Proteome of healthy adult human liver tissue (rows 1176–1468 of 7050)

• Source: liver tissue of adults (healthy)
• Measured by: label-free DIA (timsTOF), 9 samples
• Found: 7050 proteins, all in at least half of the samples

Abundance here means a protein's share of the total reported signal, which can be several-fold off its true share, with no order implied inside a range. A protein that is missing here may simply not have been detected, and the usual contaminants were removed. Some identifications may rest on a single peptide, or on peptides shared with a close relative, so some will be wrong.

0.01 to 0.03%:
• A1CF – APOBEC1 complementation factor [Q9NQ94]
• ABHD10 – Palmitoyl-protein thioesterase ABHD10, mitochondrial [Q9NUJ1]
• ACLY – ATP-citrate synthase [P53396]
• ACSL5 – Long-chain-fatty-acid--CoA ligase 5 [Q9ULC5]
• ACTR1A – Alpha-centractin [P61163]
• ADK – Adenosine kinase [P55263]
• ALCAM – CD166 antigen [Q13740]
• AP1B1 – AP-1 complex subunit beta-1 [Q10567]
• APOO – MICOS complex subunit MIC26 [Q9BUR5]
• ARMT1 – Damage-control phosphatase ARMT1 [Q9H993]
• ARPC3 – Actin-related protein 2/3 complex subunit 3 [O15145]
• BID – BH3-interacting domain death agonist [P55957]
• BLMH – Bleomycin hydrolase [Q13867]
• BSG – Basigin [P35613]
• BTF3L4 – Transcription factor BTF3 homolog 4 [Q96K17]
• CCT4 – T-complex protein 1 subunit delta [P50991]
• CD44 – CD44 antigen [P16070]
• CD81 – CD81 antigen [P60033]
• CDC37 – Hsp90 co-chaperone Cdc37 [Q16543]
• CGNL1 – Cingulin-like protein 1 [Q0VF96]
• CIRBP – Cold-inducible RNA-binding protein [Q14011]
• CLTB – Clathrin light chain B [P09497]
• CLUH – Clustered mitochondria protein homolog [A0A494C0R8]
• CMC1 – COX assembly mitochondrial protein homolog [Q7Z7K0]
• COBLL1 – Cordon-bleu protein-like 1 [Q53SF7]
• COPB2 – Coatomer subunit beta' [P35606]
• COPG1 – Coatomer subunit gamma-1 [Q9Y678]
• CORO1B – Coronin-1B [Q9BR76]
• CORO1C – Coronin-1C [Q9ULV4]
• COX17 – Cytochrome c oxidase copper chaperone [Q14061]
• COX8A – Cytochrome c oxidase subunit 8A, mitochondrial [P10176]
• CPQ – Carboxypeptidase Q [Q9Y646]
• CPT1A – Carnitine O-palmitoyltransferase 1, liver isoform [P50416]
• CRIP2 – Cysteine-rich protein 2 [P52943]
• CRKL – Crk-like protein [P46109]
• CTNNB1 – Catenin beta-1 [P35222]
• CYP4F11 – Cytochrome P450 4F11 [Q9HBI6]
• DAO – D-amino-acid oxidase [P14920]
• DDRGK1 – DDRGK domain-containing protein 1 [Q96HY6]
• DERA – Deoxyribose-phosphate aldolase [Q9Y315]
• DHX9 – ATP-dependent RNA helicase A [Q08211]
• DLAT – Dihydrolipoyllysine-residue acetyltransferase component of pyruvate dehydrogenase complex, mitochondrial [P10515]
• DNAJA1 – DnaJ homolog subfamily A member 1 [P31689]
• DPM2 – Dolichol phosphate-mannose biosynthesis regulatory protein [Q5T9C7]
• DPYSL2 – Dihydropyrimidinase-related protein 2 [A0A1C7CYX9]
• DYNC1H1 – Cytoplasmic dynein 1 heavy chain 1 [Q14204]
• EIF3B – Eukaryotic translation initiation factor 3 subunit B [P55884]
• EIF3G – Eukaryotic translation initiation factor 3 subunit G [O75821]
• EIF4EBP1 – Eukaryotic translation initiation factor 4E-binding protein 1 [Q13541]
• EML4 – Echinoderm microtubule-associated protein-like 4 [Q9HC35]
• ERAP1 – Endoplasmic reticulum aminopeptidase 1 [Q9NZ08]
• ERLIN1 – Erlin-1 [O75477]
• ERO1A – ERO1-like protein alpha [Q96HE7]
• EWSR1 – RNA-binding protein EWS [Q01844]
• EZR – Ezrin [P15311]
• FARSB – Phenylalanine--tRNA ligase beta subunit [Q9NSD9]
• GCDH – Glutaryl-CoA dehydrogenase, mitochondrial [Q92947]
• GHITM – Growth hormone-inducible transmembrane protein [Q9H3K2]
• GLB1 – Beta-galactosidase [P16278]
• GNAI2 – Guanine nucleotide-binding protein G(i) subunit alpha-2 [P04899]
• GYG2 – Glycogenin-2 [O15488]
• H2BC12/H2BC12L/H2BC5/… – Histone H2B type 1-K [O60814]
• H3BN98 – 40S ribosomal protein S15a
• HEXA – Beta-hexosaminidase subunit alpha [P06865]
• HLA-C – HLA class I histocompatibility antigen, C alpha chain [P10321]
• HSPG2 – Basement membrane-specific heparan sulfate proteoglycan core protein [P98160]
• IGLV1-47 – Immunoglobulin lambda variable 1-47 [P01700]
• ILK – Scaffold protein ILK [Q13418]
• IPO5 – Importin-5 [O00410]
• IPO7 – Importin-7 [O95373]
• KRAS – GTPase KRas [P01116]
• KTN1 – Kinectin [Q86UP2]
• LACTB – Serine beta-lactamase-like protein LACTB, mitochondrial [P83111]
• LHPP – Phospholysine phosphohistidine inorganic pyrophosphate phosphatase [Q9H008]
• LMNB2 – Lamin-B2 [Q03252]
• LRRC47 – Leucine-rich repeat-containing protein 47 [Q8N1G4]
• LTF – Lactotransferrin [P02788]
• MACROH2A1 – Core histone macro-H2A.1 [O75367]
• MAP4 – Microtubule-associated protein [A0A804HKE7]
• MARCKS – Myristoylated alanine-rich C-kinase substrate [P29966]
• MIA3 – Transport and Golgi organization protein 1 homolog [Q5JRA6]
• MRC1 – Macrophage mannose receptor 1 [P22897]
• MTCH2 – Mitochondrial carrier homolog 2 [Q9Y6C9]
• MTPN – Myotrophin [P58546]
• MYH14 – Myosin-14 [Q7Z406]
• MYL4 – Myosin light chain 4 [P12829]
• MYLK – Myosin light chain kinase, smooth muscle [Q15746]
• MYO1C – Unconventional myosin-Ic [O00159]
• NDUFB4 – NADH dehydrogenase [ubiquinone] 1 beta subcomplex subunit 4 [O95168]
• NDUFB9 – NADH dehydrogenase [ubiquinone] 1 beta subcomplex subunit 9 [Q9Y6M9]
• NDUFS4 – NADH dehydrogenase [ubiquinone] iron-sulfur protein 4, mitochondrial [O43181]
• NDUFV3 – NADH dehydrogenase [ubiquinone] flavoprotein 3, mitochondrial [P56181]
• NQO2 – Ribosyldihydronicotinamide dehydrogenase [quinone] [P16083]
• NUDT2 – Bis(5'-nucleosyl)-tetraphosphatase [asymmetrical] [P50583]
• OAT – Ornithine aminotransferase, mitochondrial [P04181]
• OLA1 – Obg-like ATPase 1 [Q9NTK5]
• PALMD – Palmdelphin [Q9NP74]
• PARVA – Alpha-parvin [Q9NVD7]
• PBDC1 – Protein PBDC1 [Q9BVG4]
• PDCD5 – Programmed cell death protein 5 [O14737]
• PDLIM5 – PDZ and LIM domain protein 5 [Q96HC4]
• PEF1 – Peflin [Q9UBV8]
• PFDN1 – Prefoldin subunit 1 [O60925]
• PHKA2 – Phosphorylase b kinase regulatory subunit alpha, liver isoform [P46019]
• PHYKPL – 5-phosphohydroxy-L-lysine phospho-lyase [Q8IUZ5]
• PKP2 – Plakophilin-2 [Q99959]
• PLD3 – 5'-3' exonuclease PLD3 [Q8IV08]
• PLIN3 – Perilipin-3 [O60664]
• PLIN5 – Perilipin-5 [Q00G26]
• PMM2 – Phosphomannomutase 2 [O15305]
• PRKAG1 – 5'-AMP-activated protein kinase subunit gamma-1 [P54619]
• PSMB9 – Proteasome subunit beta type-9 [P28065]
• PSMD4 – 26S proteasome non-ATPase regulatory subunit 4 [P55036]
• PTBP1 – Polypyrimidine tract-binding protein 1 [P26599]
• PTPA – Serine/threonine-protein phosphatase 2A activator [Q15257]
• RAB18 – Ras-related protein Rab-18 [Q9NP72]
• RAC3 – Ras-related C3 botulinum toxin substrate 3 [P60763]
• RAP1A – Ras-related protein Rap-1A [P62834]
• RBM8A – RNA-binding protein 8A [Q9Y5S9]
• RCN2 – Reticulocalbin-2 [Q14257]
• RDH13 – Retinol dehydrogenase 13 [Q8NBN7]
• RGN – Regucalcin [Q15493]
• RNF213 – E3 ubiquitin-protein ligase RNF213 [A0A0A0MTC1]
• RPL10 – Large ribosomal subunit protein uL16 [P27635]
• RPL19 – Large ribosomal subunit protein eL19 [P84098]
• RPRD1B – Regulation of nuclear pre-mRNA domain-containing protein 1B [Q9NQG5]
• RPS27 – Small ribosomal subunit protein eS27 [P42677]
• RPS27L – Ribosomal protein eS27-like [Q71UM5]
• RTRAF – RNA transcription, translation and transport factor protein [Q9Y224]
• S100A11 – Protein S100-A11 [P31949]
• S100A4 – Protein S100-A4 [P26447]
• SDC1 – Syndecan-1 [P18827]
• SDR39U1 – Epimerase family protein SDR39U1 [Q9NRG7]
• SDS – L-serine dehydratase/L-threonine deaminase [P20132]
• SEC23A – Protein transport protein Sec23A [Q15436]
• SEC61A1 – Protein transport protein Sec61 subunit alpha isoform 1 [P61619]
• SEPTIN11 – Septin-11 [Q9NVA2]
• SEPTIN2 – Septin-2 [Q15019]
• SERPINF2 – Alpha-2-antiplasmin [P08697]
• SH3BGRL – Adapter SH3BGRL [O75368]
• SLC25A15 – Mitochondrial ornithine transporter 1 [Q9Y619]
• SORBS3 – Vinexin [O60504]
• SPCS1 – Signal peptidase complex subunit 1 [A0A5F9YFS9]
• SPTA1 – Spectrin alpha chain, erythrocytic 1 [P02549]
• SRI – Sorcin [P30626]
• SRP9 – Signal recognition particle 9 kDa protein [P49458]
• SSBP1 – Single-stranded DNA-binding protein, mitochondrial [Q04837]
• STAT1 – Signal transducer and activator of transcription 1-alpha/beta [P42224]
• STEAP3 – Metalloreductase STEAP3 [Q658P3]
• STOM – Stomatin [P27105]
• STX7 – Syntaxin-7 [O15400]
• TARS1 – Threonine--tRNA ligase 1, cytoplasmic [P26639]
• TMEM256 – Transmembrane protein 256 [Q8N2U0]
• TOM1 – Target of Myb1 membrane trafficking protein [O60784]
• TOM1L1 – TOM1-like protein 1 [O75674]
• TOMM70 – Mitochondrial import receptor subunit TOM70 [O94826]
• TPMT – Thiopurine S-methyltransferase [P51580]
• TPP2 – Tripeptidyl-peptidase 2 [P29144]
• TSTD1 – Thiosulfate:glutathione sulfurtransferase [Q8NFU3]
• TUBA1C – Tubulin alpha-1C chain [Q9BQE3]
• TXNRD2 – Thioredoxin reductase 2, mitochondrial [Q9NNW7]
• UBE2K – Ubiquitin-conjugating enzyme E2 K [P61086]
• VPS35 – Vacuolar protein sorting-associated protein 35 [Q96QK1]
• XYLB – Xylulose kinase [O75191]

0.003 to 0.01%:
• AADAT – Kynurenine/alpha-aminoadipate aminotransferase, mitochondrial [Q8N5Z0]
• ABCE1 – ATP-binding cassette sub-family E member 1 [P61221]
• ACSF2 – Medium-chain acyl-CoA ligase ACSF2, mitochondrial [Q96CM8]
• AHSG – Alpha-2-HS-glycoprotein [P02765]
• AIF1 – Allograft inflammatory factor 1 [P55008]
• AIMP1 – Aminoacyl tRNA synthase complex-interacting multifunctional protein 1 [Q12904]
• AP1M2 – AP-1 complex subunit mu-2 [K7EJJ1]
• AP2A1 – AP-2 complex subunit alpha-1 [O95782]
• AP2B1 – AP-2 complex subunit beta [P63010]
• ARSA – Arylsulfatase A [P15289]
• ARSB – Arylsulfatase B [P15848]
• ATP5PF – ATP synthase peripheral stalk subunit F6, mitochondrial [P18859]
• BAG6 – Large proline-rich protein BAG6 [P46379]
• BCKDHB – 2-oxoisovalerate dehydrogenase subunit beta, mitochondrial [P21953]
• BNIP3 – BCL2/adenovirus E1B 19 kDa protein-interacting protein 3 [Q12983]
• C9 – Complement component C9 [P02748]
• CAB39 – Calcium-binding protein 39 [Q9Y376]
• CAPNS1 – Calpain small subunit 1 [P04632]
• CCT6B – T-complex protein 1 subunit zeta-2 [Q92526]
• CDC42BPB – Serine/threonine-protein kinase MRCK beta [H0YLY0]
• CHDH – Choline dehydrogenase, mitochondrial [Q8NE62]
• COA6 – Cytochrome c oxidase assembly factor 6 homolog [Q5JTJ3]
• COPE – Coatomer subunit epsilon [O14579]
• COQ8A – Atypical kinase COQ8A, mitochondrial [Q8NI60]
• CPNE1 – Copine-1 [Q99829]
• DARS1 – Aspartate--tRNA ligase, cytoplasmic [P14868]
• DCN – Decorin [P07585]
• DCUN1D1 – DCN1-like protein 1 [Q96GG9]
• DDAH2 – Putative hydrolase DDAH2 [O95865]
• DDX5 – Probable ATP-dependent RNA helicase DDX5 [P17844]
• DDX6 – Probable ATP-dependent RNA helicase DDX6 [P26196]
• DLG1 – Disks large homolog 1 [Q12959]
• DNAJB11 – DnaJ homolog subfamily B member 11 [Q9UBS4]
• DPP3 – Dipeptidyl peptidase 3 [Q9NY33]
• DPYSL3 – Dihydropyrimidinase-related protein 3 [Q14195]
• DSP – Desmoplakin [P15924]
• EHD3 – EH domain-containing protein 3 [Q9NZN3]
• EIF6 – Eukaryotic translation initiation factor 6 [P56537]
• ELOB – Elongin-B [Q15370]
• EVA1A – Protein eva-1 homolog A [Q9H8M9]
• EZH1 – Histone-lysine N-methyltransferase EZH1 [Q92800]
• FBL – rRNA 2'-O-methyltransferase fibrillarin [P22087]
• FBLN1 – Fibulin-1 [P23142]
• FECH – Ferrochelatase, mitochondrial [P22830]
• FGD4 – FYVE, RhoGEF and PH domain-containing protein 4 [Q96M96]
• FKBP4 – Peptidyl-prolyl cis-trans isomerase FKBP4 [Q02790]
• FLII – Protein flightless-1 homolog [Q13045]
• FOLH1 – Glutamate carboxypeptidase 2 [Q04609]
• GANC – Neutral alpha-glucosidase C [Q8TET4]
• GBP1 – Guanylate-binding protein 1 [P32455]
• GMPPB – Mannose-1-phosphate guanylyltransferase catalytic subunit beta [Q9Y5P6]
• GNAS – Guanine nucleotide-binding protein G(s) subunit alpha isoforms short [P63092]
• GPHN – Gephyrin [Q9NQX3]
• GSR – Glutathione reductase, mitochondrial [P00390]
• GSTZ1 – Maleylacetoacetate isomerase [G3V4T6]
• GYS1 – Glycogen [starch] synthase, muscle [P13807]
• H1-2 – Histone H1.2 [P16403]
• H2AZ1/H2AZ2 – Histone H2A.Z [P0C0S5]
• HAL – Histidine ammonia-lyase [P42357]
• HDHD5 – Haloacid dehalogenase-like hydrolase domain-containing 5 [Q9BXW7]
• HMGB2 – High mobility group protein B2 [P26583]
• HMGN3 – High mobility group nucleosome-binding domain-containing protein 3 [A0A087WZE9]
• HNRNPDL – Heterogeneous nuclear ribonucleoprotein D-like [O14979]
• KHDRBS1 – KH domain-containing, RNA-binding, signal transduction-associated protein 1 [Q07666]
• KHDRBS3 – KH domain-containing, RNA-binding, signal transduction-associated protein 3 [O75525]
• LACTB2 – Endoribonuclease LACTB2 [Q53H82]
• LAMB2 – Laminin subunit beta-2 [P55268]
• LDHAL6B – L-lactate dehydrogenase A-like 6B [Q9BYZ2]
• MATR3 – Matrin-3 [A8MXP9]
• MAVS – Mitochondrial antiviral-signaling protein [Q7Z434]
• MIX23 – Protein MIX23 [Q4VC31]
• MRPL12 – Large ribosomal subunit protein bL12m [P52815]
• MT-CO1 – Cytochrome c oxidase subunit 1 [P00395]
• MT-ND2 – NADH-ubiquinone oxidoreductase chain 2 [P03891]
• MTARC1 – Mitochondrial amidoxime-reducing component 1 [Q5VT66]
• MTMR2 – Phosphatidylinositol-3,5-bisphosphate 3-phosphatase MTMR2 [Q13614]
• MVK – Mevalonate kinase [Q03426]
• NAGK – N-acetyl-D-glucosamine kinase [Q9UJ70]
• NDUFS6 – NADH dehydrogenase [ubiquinone] iron-sulfur protein 6, mitochondrial [O75380]
• NDUFS7 – NADH dehydrogenase [ubiquinone] iron-sulfur protein 7, mitochondrial [O75251]
• NIF3L1 – NIF3-like protein 1 [Q9GZT8]
• NIPSNAP3A – Protein NipSnap homolog 3A [Q9UFN0]
• NPY – Pro-neuropeptide Y [P01303]
• NUDT21 – Cleavage and polyadenylation specificity factor subunit 5 [O43809]
• NUDT4 – Diphosphoinositol polyphosphate phosphohydrolase 2 [Q9NZJ9]
• PAK2 – Serine/threonine-protein kinase PAK 2 [Q13177]
• PALM2AKAP2 – PALM2-AKAP2 fusion protein [Q9Y2D5]
• PDAP1 – 28 kDa heat- and acid-stable phosphoprotein [Q13442]
• PDF – Peptide deformylase, mitochondrial [Q9HBH1]
• PDHX – Pyruvate dehydrogenase protein X component, mitochondrial [O00330]
• PEX14 – Peroxisomal membrane protein PEX14 [O75381]
• PGAM5 – Serine/threonine-protein phosphatase PGAM5, mitochondrial [Q96HS1]
• PGM3 – Phosphoacetylglucosamine mutase [O95394]
• PLG – Plasminogen [P00747]
• PPP1R1A – Protein phosphatase 1 regulatory subunit 1A [Q13522]
• PRKACB – cAMP-dependent protein kinase catalytic subunit beta [P22694]
• PSMB8 – Proteasome subunit beta type-8 [P28062]
• PSMC4 – 26S proteasome regulatory subunit 6B [P43686]
• PSMD5 – 26S proteasome non-ATPase regulatory subunit 5 [Q16401]
• RBM10 – RNA-binding protein 10 [P98175]
• RPL23 – Large ribosomal subunit protein uL14 [P62829]
• RPL36 – Large ribosomal subunit protein eL36 [Q9Y3U8]
• RPL5 – Large ribosomal subunit protein uL18 [P46777]
• SCRN2 – Secernin-2 [Q96FV2]
• SEC63 – Translocation protein SEC63 homolog [Q9UGP8]
• SEPHS2 – Selenide, water dikinase 2 [Q99611]
• SERPINB6 – Serpin B6 [P35237]
• SLC22A9 – Organic anion transporter 7 [Q8IVM8]
• SLC2A1 – Solute carrier family 2, facilitated glucose transporter member 1 [P11166]
• SLCO2B1 – Solute carrier organic anion transporter family member 2B1 [O94956]
• SLIRP – SRA stem-loop-interacting RNA-binding protein, mitochondrial [Q9GZT3]
• SNAP29 – Synaptosomal-associated protein 29 [O95721]
• SNX5 – Sorting nexin-5 [Q9Y5X3]
• SPCS3 – Signal peptidase complex subunit 3 [P61009]
• SPTBN2 – Spectrin beta chain, non-erythrocytic 2 [O15020]
• SRP68 – Signal recognition particle subunit SRP68 [Q9UHB9]
• TARS2 – Threonine--tRNA ligase, mitochondrial [Q9BW92]
• TBK1 – Serine/threonine-protein kinase TBK1 [Q9UHD2]
• TBL2 – Transducin beta like 2 [E9PF19]
• TEFM – Transcription elongation factor, mitochondrial [Q96QE5]
• TJP1 – Tight junction protein 1 [Q07157]
• TM7SF2 – Delta(14)-sterol reductase TM7SF2 [O76062]
• TMEM109 – Voltage-gated monoatomic cation channel TMEM109 [Q9BVC6]
• TNS1 – Tensin-1 [Q9HBL0]
• TUBB2B – Tubulin beta-2B chain [Q9BVA1]
• TXN2 – Thioredoxin, mitochondrial [Q99757]
• UCHL3 – Ubiquitin carboxyl-terminal hydrolase isozyme L3 [P15374]
• UGT1A6 – UDP-glucuronosyltransferase 1A6 [P19224]
• VARS1 – Valine--tRNA ligase [P26640]